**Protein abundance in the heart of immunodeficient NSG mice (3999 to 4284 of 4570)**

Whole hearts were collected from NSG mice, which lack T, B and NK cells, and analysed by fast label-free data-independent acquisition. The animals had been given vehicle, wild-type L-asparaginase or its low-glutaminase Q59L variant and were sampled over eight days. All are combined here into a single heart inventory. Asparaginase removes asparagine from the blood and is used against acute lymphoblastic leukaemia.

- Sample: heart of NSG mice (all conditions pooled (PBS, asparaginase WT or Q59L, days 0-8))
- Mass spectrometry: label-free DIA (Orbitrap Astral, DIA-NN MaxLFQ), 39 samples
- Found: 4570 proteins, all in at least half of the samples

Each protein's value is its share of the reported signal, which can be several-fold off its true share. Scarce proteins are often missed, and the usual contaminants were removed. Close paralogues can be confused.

symbol,protein_name,amount (ppm),seen_in
Brd7,Bromodomain-containing protein 7,5.7,21/39
Mybphl,Myosin-binding protein H-like,5.7,20/39
Grpel2,"GrpE protein homolog 2, mitochondrial",5.7,25/39
Gfod1,Glucose-fructose oxidoreductase domain-containing protein 1,5.7,29/39
Hpdl,4-hydroxyphenylpyruvate dioxygenase-like protein,5.7,36/39
Zc3h11a,Zinc finger CCCH domain-containing protein 11A,5.6,29/39
Scyl2,SCY1-like protein 2,5.6,26/39
Ppp4r2,Serine/threonine-protein phosphatase 4 regulatory subunit 2,5.6,32/39
Rrp9,U3 small nucleolar RNA-interacting protein 2,5.6,25/39
Cdc42ep2,Cdc42 effector protein 2,5.6,24/39
Cc2d1a,Coiled-coil and C2 domain-containing protein 1A,5.6,23/39
Papss2,Bifunctional 3'-phosphoadenosine 5'-phosphosulfate synthase 2,5.6,27/39
Txnl4a,Thioredoxin-like protein 4A,5.6,28/39
Angel2,Protein angel homolog 2,5.6,35/39
TCAIM,"T-cell activation inhibitor, mitochondrial",5.6,36/39
Sil1,Nucleotide exchange factor SIL1,5.6,27/39
Scamp1,Secretory carrier-associated membrane protein 1,5.6,38/39
Yes1,Tyrosine-protein kinase Yes,5.5,22/39
Ranbp10,Ran-binding protein 10,5.5,31/39
Rbck1,RanBP-type and C3HC4-type zinc finger-containing protein 1,5.5,31/39
Pde4dip,Myomegalin,5.5,22/39
Prp4k,Serine/threonine-protein kinase PRP4 homolog,5.5,25/39
Gcc1,GRIP and coiled-coil domain-containing protein 1,5.5,23/39
Samd4a,Protein Smaug homolog 1,5.5,38/39
Neurl2,Neuralized-like protein 2,5.5,31/39
Rhag,Ammonium transporter Rh type A,5.5,33/39
Tbc1d10b,TBC1 domain family member 10B,5.5,28/39
Gfod2,Glucose-fructose oxidoreductase domain-containing protein 2,5.5,22/39
Rel,Proto-oncogene c-Rel,5.5,30/39
2410002F23Rik,RIKEN cDNA 2410002F23 gene,5.5,37/39
Atg13,Autophagy-related protein 13,5.5,34/39
Galnt2,Polypeptide N-acetylgalactosaminyltransferase 2,5.5,25/39
Gna12,Guanine nucleotide-binding protein subunit alpha-12,5.5,28/39
Ccdc25,Coiled-coil domain-containing protein 25,5.5,22/39
Agpat5,1-acyl-sn-glycerol-3-phosphate acyltransferase epsilon,5.4,25/39
Borcs6,BLOC-1-related complex subunit 6,5.4,28/39
Wdr41,WD repeat-containing protein 41,5.4,31/39
Tmem30a,Cell cycle control protein 50A,5.4,37/39
Zc3hav1,Zinc finger CCCH-type antiviral protein 1,5.4,27/39
Elmo1,Engulfment and cell motility protein 1,5.4,28/39
Paf1,RNA polymerase II-associated factor 1 homolog,5.4,31/39
Bad,Bcl2-associated agonist of cell death,5.4,27/39
Abi3,ABI gene family member 3,5.4,20/39
Yif1b,Protein YIF1B,5.4,32/39
Rpa1,Replication protein A 70 kDa DNA-binding subunit,5.4,28/39
Plekha5,"Pleckstrin homology domain containing, family A member 5",5.4,27/39
Sec24a,Protein transport protein Sec24A,5.4,23/39
Podn,Podocan,5.4,20/39
Pdzd2,PDZ domain-containing protein 2,5.4,22/39
Cpd,Carboxypeptidase D,5.4,28/39
Ca8,Carbonic anhydrase-related protein,5.4,21/39
Acot11,Acyl-coenzyme A thioesterase 11,5.3,25/39
Fkbp14,Peptidyl-prolyl cis-trans isomerase FKBP14,5.3,27/39
Plxna2,Plexin-A2,5.3,21/39
Abca5,Cholesterol transporter ABCA5,5.3,23/39
Llgl1,Lethal(2) giant larvae protein homolog 1,5.3,28/39
Jak1,Tyrosine-protein kinase JAK1,5.3,32/39
Trim16,Tripartite motif-containing protein 16,5.3,21/39
Mpdz,Multiple PDZ domain protein,5.3,26/39
Cdc34,Ubiquitin-conjugating enzyme E2 R1,5.3,22/39
Coro2b,Coronin-2B,5.3,31/39
Vps52,Vacuolar protein sorting-associated protein 52 homolog,5.3,20/39
Zhx2,Zinc fingers and homeoboxes protein 2,5.3,27/39
Cystm1,Cysteine-rich and transmembrane domain-containing protein 1,5.3,24/39
Mon2,Protein MON2 homolog,5.3,24/39
Rpusd4,"Pseudouridylate synthase RPUSD4, mitochondrial",5.3,26/39
Rabgef1,Rab5 GDP/GTP exchange factor,5.3,30/39
Rabgap1l,Rab GTPase-activating protein 1-like,5.2,29/39
Dnajc1,DnaJ homolog subfamily C member 1,5.2,24/39
mt-Nd2,NADH-ubiquinone oxidoreductase chain 2,5.2,25/39
Nudt15,Nucleotide triphosphate diphosphatase NUDT15,5.2,32/39
Retreg1,Reticulophagy regulator 1,5.2,30/39
Qsox1,Sulfhydryl oxidase 1,5.2,26/39
Ncbp3,Nuclear cap-binding protein subunit 3,5.2,30/39
Ppp3cc,Serine/threonine-protein phosphatase 2B catalytic subunit gamma isoform,5.2,24/39
Gpt2,Alanine aminotransferase 2,5.2,21/39
Upf3b,UPF3 regulator of nonsense transcripts homolog B (yeast),5.2,23/39
Rab11fip3,Rab11 family-interacting protein 3,5.2,22/39
Ehd3,EH domain-containing protein 3,5.2,28/39
Pja2,E3 ubiquitin-protein ligase Praja-2,5.2,37/39
Use1,Vesicle transport protein USE1,5.1,27/39
Gpatch11,G patch domain-containing protein 11,5.1,37/39
Stx8,Syntaxin-8,5.1,32/39
Shroom2,Protein Shroom2,5.1,28/39
Dnajc5,DnaJ homolog subfamily C member 5,5.1,26/39
Mbnl2,Muscleblind-like protein 2,5.1,27/39
Exoc1,Exocyst complex component 1,5.1,29/39
Ap1s2,AP-1 complex subunit sigma-2,5.1,24/39
Snx13,Sorting nexin-13,5.1,26/39
Cux1,Homeobox protein cut-like 1,5.1,30/39
Fmod,Fibromodulin,5.1,20/39
Map2k3,Dual specificity mitogen-activated protein kinase kinase 3,5.1,27/39
Atxn3,Ataxin-3,5.1,32/39
Wtap,Pre-mRNA-splicing regulator WTAP,5.1,30/39
Napepld,N-acyl-phosphatidylethanolamine-hydrolyzing phospholipase D,5.1,25/39
Enpp5,Ectonucleotide pyrophosphatase/phosphodiesterase family member 5,5.1,28/39
Htra1,Serine protease HTRA1,5.1,27/39
Sgpl1,Sphingosine-1-phosphate lyase 1,5.1,21/39
Fbxo3,F-box only protein 3,5.1,28/39
Qtrt1,Queuine tRNA-ribosyltransferase catalytic subunit 1,5.1,30/39
Ampd2,AMP deaminase 2,5.1,20/39
Egflam,Pikachurin,5.1,32/39
Nfia,Nuclear factor 1 A-type,5.1,26/39
Lrrc40,Leucine-rich repeat-containing protein 40,5.1,25/39
Commd4,COMM domain-containing protein 4,5,27/39
Mmp2,72 kDa type IV collagenase,5,26/39
Lsm6,U6 snRNA-associated Sm-like protein LSm6,5,28/39
Cep68,Centrosomal protein of 68 kDa,5,33/39
Necab1,N-terminal EF-hand calcium-binding protein 1,5,24/39
Aven,Cell death regulator Aven,5,25/39
Yif1a,Protein YIF1A,5,27/39
Ppfia1,Ppfia1 protein,5,27/39
Osbpl3,Oxysterol-binding protein-related protein 3,5,28/39
Sirpa,Tyrosine-protein phosphatase non-receptor type substrate 1,5,23/39
Trappc9,Trafficking protein particle complex subunit 9,5,31/39
Cacna1c,Voltage-dependent L-type calcium channel subunit alpha-1C,4.9,37/39
U2surp,U2 snRNP-associated SURP motif-containing protein,4.9,25/39
Gatc,"Glutamyl-tRNA(Gln) amidotransferase subunit C, mitochondrial",4.9,24/39
Itga2,Integrin alpha-2,4.9,26/39
Golga5,Golgin subfamily A member 5,4.9,25/39
Cdc23,Cell division cycle protein 23 homolog,4.9,32/39
Rrm2,Ribonucleoside-diphosphate reductase subunit M2,4.9,27/39
Pdpk1,3-phosphoinositide-dependent protein kinase 1,4.9,28/39
Ctps2,CTP synthase 2,4.9,31/39
Top3b,DNA topoisomerase 3-beta-1,4.9,30/39
Sts,Steryl-sulfatase,4.9,26/39
Taok3,Serine/threonine-protein kinase TAO3,4.9,28/39
H2ac20/Hist2h2aa1,Histone H2A type 2-C,4.9,32/39
Acbd6,Acyl-CoA-binding domain-containing protein 6,4.9,30/39
Ctbs,Di-N-acetylchitobiase,4.8,24/39
Crtc1,CREB-regulated transcription coactivator 1,4.8,25/39
Cog4,Conserved oligomeric Golgi complex subunit 4,4.8,22/39
Camsap1,Calmodulin-regulated spectrin-associated protein 1,4.8,24/39
Plcb1,"1-phosphatidylinositol 4,5-bisphosphate phosphodiesterase beta-1",4.8,25/39
Lhpp,Phospholysine phosphohistidine inorganic pyrophosphate phosphatase,4.8,31/39
Exoc4,Exocyst complex component 4,4.8,25/39
Tgfb1,Transforming growth factor beta-1 proprotein,4.8,23/39
Mepce,7SK snRNA methylphosphate capping enzyme,4.8,22/39
Cep170b,Centrosomal protein of 170 kDa protein B,4.8,24/39
Ric8a,Chaperone Ric-8A,4.8,23/39
Aldh3a1,"Aldehyde dehydrogenase, dimeric NADP-preferring",4.8,22/39
Slc4a3,Anion exchange protein 3,4.8,26/39
Rbm27,RNA-binding protein 27,4.8,24/39
Sulf2,Extracellular sulfatase Sulf-2,4.8,29/39
C1qc,Complement C1q subcomponent subunit C,4.8,28/39
Skic3,Superkiller complex protein 3,4.8,27/39
Spcs2,Signal peptidase complex subunit 2,4.8,24/39
Evi5l,Ecotropic viral integration site 5 like,4.8,26/39
Cobl,Protein cordon-bleu,4.8,26/39
Nrip2,Nuclear receptor-interacting protein 2,4.8,22/39
Odr4,Protein odr-4 homolog,4.8,29/39
Arhgap5,Rho GTPase-activating protein 5,4.8,26/39
Gpat3,Glycerol-3-phosphate acyltransferase 3,4.8,23/39
Cherp,Calcium homeostasis endoplasmic reticulum protein,4.8,23/39
Gpkow,G-patch domain and KOW motifs-containing protein,4.8,24/39
Dpysl4,Dihydropyrimidinase-related protein 4,4.8,28/39
Sf3b5,Splicing factor 3B subunit 5,4.7,24/39
Zranb2,Zinc finger Ran-binding domain-containing protein 2,4.7,30/39
Hgfac,Hepatocyte growth factor activator serine protease,4.7,22/39
Ranbp9,Ran-binding protein 9,4.7,23/39
Gpc4,Glypican-4,4.7,24/39
Txlng,Gamma-taxilin,4.7,23/39
Dusp28,Dual specificity phosphatase 28,4.7,29/39
Pex11b,Peroxisomal membrane protein 11B,4.7,32/39
Gas6,Growth arrest-specific protein 6,4.7,22/39
Nubp2,Cytosolic Fe-S cluster assembly factor NUBP2,4.7,26/39
Micu2,"Calcium uptake protein 2, mitochondrial",4.7,25/39
Ccdc85c,Coiled-coil domain-containing protein 85C,4.6,21/39
Hdac5,Histone deacetylase 5,4.6,24/39
Pum1,Pumilio homolog 1,4.6,21/39
Slc25a40,Mitochondrial glutathione transporter SLC25A40,4.6,23/39
Fmnl3,Formin-like protein 3,4.6,22/39
Epn3,Epsin-3,4.6,29/39
Pex14,Peroxisomal membrane protein PEX14,4.6,31/39
Dera,Deoxyribose-phosphate aldolase,4.6,20/39
Susd2,Sushi domain-containing protein 2,4.6,22/39
Pde3a,"cGMP-inhibited 3',5'-cyclic phosphodiesterase 3A",4.6,35/39
Tsc2,Tuberin,4.6,25/39
Apoc4,Apolipoprotein C-IV,4.6,24/39
Rfesd,Rieske domain-containing protein,4.6,33/39
Endod1,Endonuclease domain-containing 1 protein,4.5,28/39
Nup155,Nuclear pore complex protein Nup155,4.5,21/39
Phactr2,Phosphatase and actin regulator,4.5,26/39
Riox2,Ribosomal oxygenase 2,4.5,28/39
Creld2,Protein disulfide isomerase Creld2,4.5,23/39
Pald1,Paladin,4.5,23/39
Tbc1d9b,TBC1 domain family member 9B,4.5,26/39
Shroom4,Protein Shroom4,4.5,32/39
Gosr1,Golgi SNAP receptor complex member 1,4.5,20/39
Wdr45,WD repeat domain phosphoinositide-interacting protein 4,4.5,25/39
Mios,GATOR2 complex protein MIOS,4.5,23/39
Armc8,Armadillo repeat-containing protein 8,4.5,29/39
Maea,E3 ubiquitin-protein transferase MAEA,4.5,21/39
Arhgef6,Rho guanine nucleotide exchange factor 6,4.4,26/39
Noa1,Nitric oxide-associated protein 1,4.4,27/39
Scg2,Secretogranin-2,4.4,28/39
Otud7b,OTU domain-containing protein 7B,4.4,26/39
Smchd1,Structural maintenance of chromosomes flexible hinge domain-containing protein 1,4.4,22/39
Tatdn3,Putative deoxyribonuclease TATDN3,4.4,31/39
Nup205,Nucleoporin 205,4.4,24/39
Brd4,Bromodomain-containing protein 4,4.4,21/39
Efl1,Elongation factor-like GTPase 1,4.4,24/39
Arhgap12,Rho GTPase-activating protein 12,4.4,27/39
Atg5,Autophagy protein 5,4.4,29/39
Ralbp1,RalA-binding protein 1,4.4,21/39
Surf6,Surfeit locus protein 6,4.4,27/39
Mib1,E3 ubiquitin-protein ligase MIB1,4.4,24/39
Lxn,Latexin,4.3,24/39
Aftph,Aftiphilin,4.3,28/39
Slc7a6os,Probable RNA polymerase II nuclear localization protein SLC7A6OS,4.3,35/39
Nt5m,"5'(3')-deoxyribonucleotidase, mitochondrial",4.3,35/39
Rp2,Protein XRP2,4.3,26/39
Lysmd2,LysM and putative peptidoglycan-binding domain-containing protein 2,4.3,24/39
Lcp2,Lymphocyte cytosolic protein 2,4.3,24/39
Csk,Tyrosine-protein kinase CSK,4.3,28/39
Akr1c19,"Aldo-keto reductase family 1, member C19",4.3,22/39
Fcgr2,Low affinity immunoglobulin gamma Fc region receptor II,4.3,24/39
Fpgt,Fucose-1-phosphate guanylyltransferase,4.3,29/39
Qrich1,Transcriptional regulator QRICH1,4.3,28/39
Synrg,Synergin gamma,4.3,27/39
Cog5,Conserved oligomeric Golgi complex subunit 5,4.3,23/39
Ap4s1,AP-4 complex subunit sigma-1,4.3,35/39
Zfand2b,AN1-type zinc finger protein 2B,4.2,35/39
Adcy5,Adenylate cyclase type 5,4.2,22/39
Coq8b,"Atypical kinase COQ8B, mitochondrial",4.2,26/39
Micu1,"Calcium uptake protein 1, mitochondrial",4.2,31/39
Erg,Transcriptional regulator ERG,4.2,26/39
Pdxdc1,Pyridoxal-dependent decarboxylase domain-containing protein 1,4.2,23/39
Ptprs,Receptor-type tyrosine-protein phosphatase S,4.2,33/39
Clcc1,Chloride channel CLIC-like protein 1,4.2,26/39
Iqsec2,IQ motif and SEC7 domain-containing protein 2,4.2,24/39
Pi16,Peptidase inhibitor 16,4.2,27/39
Rnf2,E3 ubiquitin-protein ligase RING2,4.2,26/39
Q9D9H8,Mitochondrial protein C2orf69 homolog,4.2,26/39
Ttc32,Tetratricopeptide repeat protein 32,4.2,31/39
Jmjd7,Bifunctional peptidase and (3S)-lysyl hydroxylase Jmjd7,4.2,25/39
Ythdf1,YTH domain-containing family protein 1,4.2,31/39
Cnot1,CCR4-NOT transcription complex subunit 1,4.2,22/39
Plxnb1,Plexin-B1,4.2,20/39
Gatm,"Glycine amidinotransferase, mitochondrial",4.2,21/39
Avil,Advillin,4.2,21/39
Ptbp2,Polypyrimidine tract-binding protein 2,4.2,26/39
Cgref1,Cell growth regulator with EF hand domain protein 1,4.2,26/39
Usp19,Ubiquitin carboxyl-terminal hydrolase 19,4.2,30/39
Tapbp,Tapasin,4.2,28/39
Rit1,GTP-binding protein Rit1,4.2,32/39
Tex264,Testis-expressed protein 264 homolog,4.2,25/39
Itga3,Integrin alpha-3,4.2,25/39
Ankhd1,Ankyrin repeat and KH domain containing 1,4.1,27/39
Fcsk,L-fucose kinase,4.1,35/39
Evl,Ena/VASP-like protein,4.1,21/39
Sfxn1,Sideroflexin-1,4.1,20/39
Ptpra,Receptor-type tyrosine-protein phosphatase alpha,4.1,25/39
Fuca1,Tissue alpha-L-fucosidase,4.1,22/39
Siglec1,Sialoadhesin,4.1,20/39
Ppp1r37,Protein phosphatase 1 regulatory subunit 37,4.1,30/39
Washc1,WASH complex subunit 1,4.1,29/39
Npc1,NPC intracellular cholesterol transporter 1,4.1,24/39
Man1a1,"Mannosyl-oligosaccharide 1,2-alpha-mannosidase IA",4.1,21/39
Ergic1,Endoplasmic reticulum-Golgi intermediate compartment protein 1,4.1,23/39
Cend1,Cell cycle exit and neuronal differentiation protein 1,4,33/39
Thoc5,THO complex subunit 5 homolog,4,25/39
Nfyc,Nuclear transcription factor Y subunit gamma,4,20/39
Pcdh7,Protocadherin 7,4,27/39
Cask,Peripheral plasma membrane protein CASK,4,29/39
Washc3,WASH complex subunit 3,4,23/39
Mrc2,C-type mannose receptor 2,4,26/39
Mvk,Mevalonate kinase,4,21/39
Stxbp2,Syntaxin-binding protein 2,4,27/39
Smarcb1,SWI/SNF-related matrix-associated actin-dependent regulator of chromatin subfamily B member 1,4,24/39
Fnbp4,Formin-binding protein 4,4,25/39
Il6st,Interleukin-6 receptor subunit beta,4,26/39
Bcas3,BCAS3 microtubule associated cell migration factor,4,26/39
Exosc2,Exosome complex component RRP4,4,25/39
Npr3,Atrial natriuretic peptide receptor 3,4,25/39
Abr,Active breakpoint cluster region-related protein,4,24/39
Frmd8,FERM domain-containing protein 8,3.9,22/39
Mertk,Tyrosine-protein kinase Mer,3.9,22/39
Elp3,Elongator complex protein 3,3.9,26/39
Cwc15,Spliceosome-associated protein CWC15 homolog,3.9,21/39
Myo18b,Myosin XVIIIb,3.9,23/39
Ube3c,Ubiquitin-protein ligase E3C,3.9,21/39
Pank2,"Pantothenate kinase 2, mitochondrial",3.9,20/39
Srgap2,SLIT-ROBO Rho GTPase-activating protein 2,3.9,20/39
Ushbp1,Harmonin-binding protein USHBP1,3.9,26/39
Rrm1,Ribonucleoside-diphosphate reductase large subunit,3.9,22/39